Title: ADI1 (Ferredoxin-1, chloroplastic), Oryza sativa

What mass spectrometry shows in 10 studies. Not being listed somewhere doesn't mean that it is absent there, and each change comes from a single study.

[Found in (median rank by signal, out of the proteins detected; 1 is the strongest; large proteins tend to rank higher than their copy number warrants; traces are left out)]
- leaf (Oryza sativa with Schizotetranychus oryzae); rank 10 of 510 (1 study)
- seedling; rank 120 of 4200 (1 study)
- shoot (Oryza sativa with Rhizoctonia solani); rank 240 of 4300 (1 study)
- leaf; rank 330 of 4500 (8 studies, middle half 130 to 510)
- shoot; rank 340 of 4300 (1 study)
- leaf (Oryza sativa with Magnaporthe oryzae); rank 450 of 2300 (1 study)